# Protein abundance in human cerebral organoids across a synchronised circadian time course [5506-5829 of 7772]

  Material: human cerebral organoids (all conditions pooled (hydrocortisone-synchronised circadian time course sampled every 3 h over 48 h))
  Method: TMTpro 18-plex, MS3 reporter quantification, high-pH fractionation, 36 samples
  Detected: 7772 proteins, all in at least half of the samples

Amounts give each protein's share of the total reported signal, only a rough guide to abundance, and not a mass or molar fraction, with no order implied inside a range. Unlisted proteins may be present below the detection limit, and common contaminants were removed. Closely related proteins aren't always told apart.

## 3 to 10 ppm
  AACS
  AAR2
  ACOT1/ACOT2
  ACTR6
  ADAM9
  ADAMTS3
  ADAMTSL1
  ADSS1
  AFF4
  AK6
  AKT1S1
  ALKBH4
  ARAP1
  ARFGEF2
  ARHGAP23
  ARHGAP44
  ARNT
  ARNT2
  ARSD
  AS3MT
  ASXL3
  B3GAT1
  BAP1
  BAZ2A
  BBS2
  BBS9
  BCAP29
  BCL9L
  BCLAF3
  BID
  BLTP3A
  BMP2K
  BMPR2
  BSN
  C19orf47
  C1orf52
  C7orf25
  CA3
  CARMIL2
  CARMIL3
  CCDC102A
  CCDC59
  CCDC97
  CDK7
  CDR2L
  CENPC
  CFAP36
  CHD7
  CHRAC1
  CHURC1
  CIAO2A
  CLEC18B/CLEC18C/CLEC18A
  CLSTN3
  CMTR2
  CNTNAP2
  COBLL1
  COLGALT2
  COQ5
  CP
  CRTAC1
  CTSL
  CXXC1
  D2HGDH
  DACH2
  DALRD3
  DCUN1D5
  DDX56
  DENND6A
  DEPDC5
  DGCR8
  DHRS3
  DHX33
  DLG2
  DNALI1
  DOCK4
  DSN1
  DVL3
  EBF3/EBF4/EBF1
  ECE1
  EDEM3
  EEPD1
  EFNB2
  EMC4
  ENC1
  ENOSF1
  FAAP100
  FAM200C
  FAM20B
  FAM234A
  FBF1
  FBLN7
  FBXO38
  FBXO41
  FDX1
  FGD3
  FIG4
  FLCN
  FRA10AC1
  FSTL1
  GALNT16
  GALNT7
  GCFC2
  GEMIN6
  GFM2
  GLE1
  GPRASP2
  GTF2E2
  GTF2H2C/GTF2H2
  GTPBP2
  HACD2
  HAUS8
  HDAC4
  HDDC3
  HELLS
  HID1
  HIRIP3
  HPS6
  IFT80
  ING4
  INTS9
  ITIH5
  JAGN1
  KANSL3
  KAT6A
  KBTBD2
  KBTBD4
  LACTB
  LAMA4
  LARP4
  LIPE
  LOX
  LRCH3
  LRIG1
  LRRC7
  LRWD1
  MACO1
  MAD2L1BP
  MAP4K2
  MAP7
  MAPK10
  MBD1
  MCF2L
  MCUB
  MEA1
  MED12
  MEGF6
  MEGF8
  MEST
  MGST2
  MICOS10
  MIDEAS
  MINDY4
  MMP15
  MPHOSPH6
  MRM3
  MRPL10
  MRPL19
  MTCL2
  MTIF2
  MXRA8
  MYO5B
  NAA80
  NACC1
  NEIL2
  NFAT5
  NFKBIB
  NHS
  NHSL3
  NICOL1
  NSL1
  NUB1
  OBI1
  OMA1
  P3H4
  PAN3
  PARD6B
  PATJ
  PBX1
  PCBP4
  PCIF1
  PCOLCE2
  PCSK5
  PDLIM2
  PIGX
  PKIG
  PKP2
  PLEKHO1
  PLS1
  POC1B
  POLR1E
  POLR1F
  POLR3E
  PPFIBP2
  PPP1R12C
  PPP1R14B
  PPP1R3F
  PPP2R5C
  PPT2
  PUS1
  PXK
  PYGO1
  PYROXD1
  R3HCC1
  RAB43
  RALGAPA2
  RALGPS2
  RANBP10
  RB1
  RBMS1
  RETREG3
  REXO4
  RFXAP
  RMDN2
  RMND5A
  RNPC3
  ROBO1
  RPP38
  RPS19BP1
  RRAGD
  RRM2
  RSPH9
  RTF2
  RXRB
  SCAF11
  SCARF2
  SCUBE1
  SDC2
  SDC3
  SELENON
  SEMA3F
  SEPTIN4
  SERPINE2
  SETD1A
  SETD2
  SEZ6
  SHFL
  SLC20A2
  SLC23A2
  SLC25A15
  SLC25A23
  SLC35E1
  SLC6A11
  SLC6A9
  SLC7A1
  SLC7A5
  SMARCAL1
  SMARCD2
  SMCR8
  SNX15
  SOWAHC
  SPATA33
  SPICE1
  SRBD1
  SREBF2
  ST3GAL1/ST3GAL2
  STRADA
  STXBP4
  SUFU
  SUMO1
  SYF2
  TACC1
  TADA3
  TBC1D1
  TBC1D10A
  TCF4
  TCP11L1
  TFAP4
  THAP12
  THAP4
  TIMM21
  TIMM29
  TLCD3A
  TLK2
  TM7SF2
  TMPPE
  TNIP1
  TNKS/TNKS2
  TNR
  TPRG1L
  TRAF4
  TRAPPC13
  TRAPPC5
  TRIM27
  TRMT11
  TRMT112
  TRMU
  TSHZ1
  TTBK1
  TTC27
  TUBGCP6
  TUT7
  TXNL4A
  TYSND1
  UBAP1
  UBE2E1
  UBE2F
  UBE2G2
  UBXN2B
  UHRF1
  UNC13B
  USP25
  USP6NL
  VEGFA
  VMA21
  VMP1
  VPS41
  WASH3P/WASH2P
  WDR24
  WDR74
  WNT4
  XPNPEP3
  YBX2
  YOD1
  YTHDC2
  ZC3H6
  ZCCHC17
  ZCRB1
  ZFYVE19
  ZFYVE26
  ZKSCAN8
  ZNF318
  ZNF362
  ZNF830
  ZNRF2